## CHMP4A – Charged multivesicular body protein 4a, Homo sapiens (entries 1 to 214 of 642)

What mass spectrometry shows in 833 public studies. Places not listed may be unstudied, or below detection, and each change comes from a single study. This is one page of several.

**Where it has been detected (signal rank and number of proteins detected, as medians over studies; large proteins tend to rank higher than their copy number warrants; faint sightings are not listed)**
- myotubes  #440 of 4800 (1 study)
- chorionic villus  #190 of 680 (1 study)
- hematopoietic stem cells  #490 of 3500 (1 study)
- blood  #600 of 3400 (1 study)
- CD4+ T cells  #930 of 7700 (3 studies, 860 to 3700)
- OCI-AML3 cells  #710 of 4300 (3 studies, 240 to 2900)
- SEM cells  #1000 of 8100 (1 study)
- liver spheroids  #870 of 5900 (1 study)
- reticulocytes  #400 of 1200 (1 study)
- chronic lymphocytic leukemia cells  #770 of 4000 (2 studies, 220 to 1300)
- blood serum  #350 of 780 (2 studies, 150 to 550)
- imBMEP-A cells  #770 of 3500 (1 study)
- MCF7 and T47D cells  #1200 of 7400 (1 study)
- OCI-Ly1 cells  #1200 of 7900 (1 study)
- red blood cells  #400 of 840 (3 studies, 370 to 500)
- BeWo b30 cells  #890 of 4000 (1 study)
- subcutaneous adipose tissue  #890 of 3900 (2 studies, 800 to 980)
- inner foreskin  #350 of 580 (1 study)
- soleus muscle  #990 of 4700 (2 studies, 49 to 1900)
- intervertebral disc (Homo sapiens with Mycobacterium tuberculosis)  #570 of 1400 (1 study)
- bone marrow reticulocytes  #640 of 1700 (1 study)
- MDA-MB-436 cells  #620 of 1600 (1 study)
- A549-ACE2 cells (Homo sapiens with Severe acute respiratory syndrome-related coronavirus)  #1200 of 5700 (1 study)
- telencephalic organoids  #1200 of 5900 (1 study)
- outer foreskin  #380 of 600 (1 study)
- stem cell-derived islets  #1100 of 4700 (1 study)
- TEX cells  #1300 of 6800 (1 study)
- intestine  #770 of 2200 (1 study)
- induced regulatory T cells  #1000 of 3500 (1 study)
- LN-229 cells  #560 of 1100 (1 study)
- Huh7 xenograft tumor (Homo sapiens with Mus musculus)  #1100 of 4400 (1 study)
- mammary epithelial and breast cancer cell lines  #1200 of 4300 (1 study)
- aortic smooth muscle cells  #1300 of 5300 (1 study)
- OVCAR-3 cells  #1400 of 6000 (2 studies, 1200 to 1600)
- leukemic stem/progenitor cells  #1600 of 7800 (1 study)
- CD8+ CAR-T cells  #1400 of 6400 (1 study)
- T24 cells  #1400 of 6100 (2 studies, 170 to 2700)
- B cells  #990 of 2900 (3 studies, 59 to 1500)
- double-positive cells  #1400 of 5800 (1 study)
- Hep3B2.1-7 cells  #1500 of 6600 (1 study)
- VL-17A cells  #1500 of 6100 (1 study)
- THP-1 macrophages (Homo sapiens with Vaccinia virus)  #1600 of 7200 (1 study)
- SNU-387 cells  #1500 of 6300 (2 studies)
- activated CD4+ T cells  #1100 of 3400 (1 study)
- mammary xenograft tumor (Homo sapiens with Mus musculus)  #1700 of 8100 (1 study)
- microglia  #1600 of 7200 (1 study)
- A549-hACE2 cells  #1600 of 6700 (1 study)
- lymphoma cell lines  #1800 of 9100 (1 study)
- A549-ACE2 cells  #1400 of 5400 (2 studies, 1100 to 1800)
- A549-hACE2 cells (Homo sapiens with Severe acute respiratory syndrome coronavirus 2)  #1600 of 6700 (1 study)
- AMO-1 cells  #1200 of 3900 (2 studies, 1100 to 1300)
- iPSC-derived midbrain progenitor cells  #1600 of 6700 (1 study)
- RC-K8 cells  #1700 of 7800 (1 study)
- A549-ACE2 cells (Homo sapiens with Severe acute respiratory syndrome coronavirus 2)  #1500 of 5400 (2 studies, 1200 to 1800)
- Huh7 cells (Homo sapiens with MERS coronavirus)  #1600 of 6900 (1 study)
- H1299 cells  #1700 of 7300 (3 studies, 1600 to 2800)
- Kasumi-1 cells  #1300 of 4500 (3 studies, 1000 to 3900)
- melanoma tumor  #1000 of 2700 (1 study)
- T cells  #1300 of 3900 (6 studies, 930 to 1400)
- foreskin fibroblasts  #1500 of 5800 (2 studies, 340 to 2700)
- mobilized peripheral blood CD34+ cells  #1900 of 8300 (1 study)
- neurons  #1500 of 5800 (1 study)
- RERF-LC-KJ cells  #1200 of 3300 (1 study)
- tear fluid  #1000 of 2400 (3 studies, 920 to 1300)
- JSQ-3 cells  #1200 of 3300 (1 study)
- patient-derived tumoroids  #1700 of 6600 (1 study)
- LM3 cells  #1500 of 5300 (1 study)
- pancreatic cancer cell lines  #1200 of 3500 (1 study)
- AML cells  #1600 of 6000 (3 studies, 970 to 2300)
- JJN-3 cells  #1900 of 8400 (1 study)
- monocytes  #1200 of 3000 (3 studies, 1100 to 1300)
- MV4-11 cells  #1700 of 6300 (6 studies, 530 to 3400)
- peripheral blood mononuclear cells  #1700 of 6100 (4 studies, 1500 to 1900)
- BT-474 cells  #1600 of 5800 (4 studies, 1200 to 2700)
- Burkitt lymphoma tumor  #1500 of 4900 (1 study)
- stratum corneum  #1300 of 3500 (1 study)
- Ishikawa cells  #1800 of 6800 (1 study)
- synovial fibroblasts  #1400 of 4100 (2 studies, 440 to 2300)
- stem cell-derived cerebral organoids  #1600 of 5600 (1 study)
- THP-1 macrophages  #1500 of 4900 (7 studies, 390 to 3000)
- intervertebral disc  #830 of 1400 (1 study)
- EBC-1 cells  #1600 of 5000 (2 studies, 1100 to 2000)
- tonsil  #1600 of 5000 (1 study)
- dental pulp stem cells  #1500 of 4400 (1 study)
- OPM-2 cells  #2000 of 8100 (1 study)
- A549 cells  #1900 of 6900 (21 studies, middle half 1400 to 2200)
- CD34+ hematopoietic stem/progenitor cells  #1900 of 7000 (1 study)
- JHOC-5 cells  #1900 of 6900 (2 studies)
- iPSC-derived microglia  #1800 of 6500 (3 studies, 1200 to 2100)
- nasal epithelium ALI culture (Homo sapiens with Severe acute respiratory syndrome coronavirus 2)  #1500 of 4300 (1 study)
- nasal epithelium ALI culture  #1500 of 4300 (1 study)
- HL-60 cells  #1400 of 3800 (5 studies, 740 to 1700)
- NCI-H929 cells  #2200 of 8500 (1 study)
- esophagus  #1400 of 3400 (3 studies, 770 to 2600)
- SKOV3-IP1 cells  #1900 of 6300 (1 study)
- lymphoblastoid cells  #1400 of 3600 (2 studies, 1300 to 1600)
- NCI-H1975 cells  #2100 of 7900 (1 study)
- valve interstitial cells  #2000 of 7600 (1 study)
- HMy2.C1R cells  #2100 of 7700 (1 study)
- endothelial colony forming cells  #2100 of 8300 (1 study)
- Jurkat cells  #1800 of 5600 (19 studies, middle half 1400 to 2100)
- lymph node perfusate  #910 of 1500 (1 study)
- HepG2 cells  #1900 of 6700 (17 studies, middle half 1500 to 2700)
- KMS-34 cells  #1600 of 4700 (1 study)
- LX-2 cells  #2000 of 7300 (2 studies, 1600 to 2500)
- SNU-423 cells  #1900 of 6600 (1 study)
- articular chondrocytes  #2000 of 7200 (1 study)
- LP-1 cells  #2200 of 8100 (1 study)
- LS180 cells  #2500 of 11000 (1 study)
- regulatory T cells  #1300 of 3100 (1 study)
- 1321N1 cells  #2500 of 11000 (1 study)
- bone marrow mesenchymal stem cells  #1500 of 4000 (1 study)
- SCC61 cells  #1400 of 3300 (1 study)
- HPB-ALL cells  #1400 of 3200 (1 study)
- conventional CD4+ T cells  #1400 of 3000 (1 study)
- memory T cells  #1800 of 5500 (1 study)
- HK-2 cells (Homo sapiens with Severe acute respiratory syndrome coronavirus 2)  #1600 of 4300 (1 study)
- Panc-1 cells  #2000 of 6200 (6 studies, 1100 to 3700)
- Huh7 cells  #2100 of 7300 (10 studies, middle half 1800 to 2700)
- dermal microvascular endothelial cells  #2000 of 6700 (2 studies, 1700 to 2400)
- HEK293 Flp-In cells  #2300 of 8400 (1 study)
- MOLT-4 cells  #1900 of 5600 (2 studies)
- Huh7 cells (Homo sapiens with SARS coronavirus)  #2000 of 6500 (1 study)
- 22Rv1 cells  #2000 of 6300 (4 studies, 1100 to 2700)
- SK-MEL-147 cells  #2300 of 8000 (1 study)
- WM239A cells  #2100 of 7200 (1 study)
- bone marrow plasma cells  #1800 of 4900 (2 studies, 1400 to 2100)
- kidney endothelial cells  #2400 of 8500 (1 study)
- B-ALL cells  #1100 of 1800 (1 study)
- monocyte-derived macrophages  #1900 of 5700 (7 studies, 1400 to 4000)
- CD4+ CAR-T cells  #1800 of 5100 (1 study)
- vertebra  #1900 of 5700 (1 study)
- Merkel cell carcinoma xenograft tumor (Homo sapiens with Mus musculus)  #2700 of 11000 (1 study)
- liver endothelial cells  #2400 of 8400 (1 study)
- MCF7-TR cells  #1400 of 3100 (1 study)
- MIA PaCa-2 cells  #2000 of 6100 (9 studies, middle half 1800 to 2700)
- neural progenitor cells  #2200 of 7300 (3 studies, 1100 to 3700)
- A2780 cells  #2000 of 6100 (4 studies, 810 to 2700)
- oral squamous cell carcinoma tissue  #1100 of 1700 (1 study)
- HLE-B3 cells  #1800 of 4600 (1 study)
- SK-BR-3 cells  #2000 of 5600 (3 studies, 640 to 3300)
- K562 cells  #2200 of 6900 (15 studies, middle half 1700 to 2700)
- A549 cells (Homo sapiens with Influenza A virus)  #2400 of 8600 (3 studies, 2100 to 5100)
- umbilical cord blood  #1200 of 2200 (1 study)
- BT40 cells  #1800 of 4600 (1 study)
- luminal progenitor cells  #2000 of 5800 (1 study)
- cardiac endothelial cells  #2400 of 8400 (1 study)
- HEL cells  #2000 of 5500 (1 study)
- Flp-In 293 cells  #2300 of 7700 (1 study)
- mesenchymal stem cells  #2200 of 6900 (2 studies, 1600 to 2800)
- CCRF-CEM cells  #1600 of 3600 (1 study)
- CD3+ T cells  #1500 of 3100 (1 study)
- entorhinal cortex  #1900 of 4800 (1 study)
- aortic endothelial cells  #2100 of 6100 (2 studies, 1800 to 2400)
- brain endothelial cells  #2500 of 8500 (1 study)
- ovarian tumor  #2300 of 7300 (3 studies, 1300 to 5000)
- neuroblastoma cells  #1100 of 1600 (1 study)
- THP-1 cells  #2100 of 5900 (13 studies, middle half 1100 to 2400)
- differentiated neural progenitor cells  #2100 of 5900 (1 study)
- pleura  #2000 of 5500 (1 study)
- SK-OV-3 cells  #1700 of 3900 (3 studies, 670 to 3000)
- OCI-AML2 cells  #2000 of 5200 (2 studies, 980 to 3000)
- SW620 cells  #2200 of 6700 (4 studies, 2100 to 2600)
- T-REx-293 cells  #2300 of 7100 (2 studies, 1900 to 2700)
- MOLM-13 cells  #2100 of 5800 (3 studies, 2000 to 3000)
- Capan-2 cells  #1900 of 4900 (1 study)
- Mast97 cells  #2600 of 8700 (1 study)
- ACH-3P cells  #1400 of 2600 (1 study)
- melanoma  #2400 of 7300 (3 studies, 2300 to 3200)
- colon organoids  #1900 of 4800 (2 studies, 1500 to 2400)
- skin-derived mast cells  #1800 of 4100 (1 study)
- HT-29 cells  #2600 of 9100 (3 studies, 2200 to 3900)
- lung endothelial cells  #2600 of 8500 (1 study)
- synovial membrane  #2300 of 7000 (1 study)
- NCI-H2030 cells  #2100 of 5600 (2 studies, 1800 to 2300)
- HUVEC  #2300 of 6500 (5 studies, 1900 to 2700)
- bronchial epithelial cells  #1700 of 3600 (2 studies, 1200 to 2200)
- MM.1S cells  #2100 of 5600 (8 studies, middle half 1800 to 2600)
- blood outgrowth endothelial cells  #2600 of 8300 (1 study)
- mesangial cells  #2300 of 6800 (1 study)
- MD55A3 cells  #2500 of 7700 (1 study)
- SD-1 cells  #2100 of 5700 (1 study)
- SQ20B cells  #1600 of 3200 (1 study)
- SUP-T1 cells  #1500 of 2700 (2 studies, 920 to 2000)
- cholangiocytes  #2400 of 7500 (1 study)
- skin fibroblasts  #1900 of 4400 (3 studies, 1600 to 2000)
- A673 cells  #2200 of 5900 (2 studies, 99 to 4300)
- mature monocyte-derived dendritic cells  #1700 of 3800 (1 study)
- HEK293A cells  #1900 of 4400 (1 study)
- bronchial epithelial cells (Homo sapiens with Severe acute respiratory syndrome-related coronavirus)  #2100 of 5400 (1 study)
- MCF-7 cells  #1900 of 4600 (23 studies, middle half 1000 to 2500)
- THP-1 cells (Homo sapiens with Semliki Forest virus)  #2000 of 4900 (1 study)
- DAOY cells  #2200 of 5900 (2 studies, 1500 to 2900)
- white matter  #1400 of 2600 (1 study)
- AGS cells  #2100 of 5300 (3 studies, 1800 to 2600)
- BT-549 cells  #2200 of 5900 (4 studies, 2000 to 2300)
- dermal lymphatic endothelial cells  #2000 of 4600 (1 study)
- low-density neutrophils  #1600 of 3200 (1 study)
- cerebral organoids  #2400 of 6800 (4 studies, 2000 to 2700)
- colon  #2000 of 4800 (3 studies, 500 to 4600)
- bone marrow mesenchymal stromal cells  #2200 of 5800 (1 study)
- KCNR cells  #2700 of 8700 (1 study)
- SK-N-BE(2) cells  #2400 of 6800 (2 studies, 1000 to 3800)
- IGROV1 cells  #2100 of 5200 (1 study)
- CD8+ T cells  #1500 of 2800 (2 studies, 1100 to 1900)
- RPMI-8226 cells  #2300 of 6200 (2 studies, 1800 to 2800)
- PC-3 cells  #2500 of 7200 (6 studies, 730 to 4300)
- colon submucosa/wall  #1600 of 3000 (1 study)
- prostate  #2000 of 4700 (2 studies, 1700 to 2300)
- colorectal tumor  #2300 of 6100 (3 studies, 1800 to 3200)
- H1792 cells  #1600 of 2900 (1 study)
- HAP1 cells  #2500 of 7100 (8 studies, middle half 2200 to 3800)
- ABC-1 cells  #1700 of 3300 (1 study)
- spleen  #1700 of 3200 (1 study)